**Leishmania donovani LDBPK_230580, Acetyl-coenzyme A synthetase**

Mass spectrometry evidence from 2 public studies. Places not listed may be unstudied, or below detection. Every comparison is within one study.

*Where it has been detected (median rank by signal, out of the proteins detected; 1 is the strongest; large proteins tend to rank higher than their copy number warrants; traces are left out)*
  cultured cells | no. 240 of 5800 (2 studies, 230 to 260)
  axenic amastigotes | no. 920 of 2500 (1 study)

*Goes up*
  48 h spermidine starvation vs spermidine-supplemented 0 h [Leishmania donovani spermidine synthase deletion (del-spdsyn) promastigotes]: 1.3× (n=3)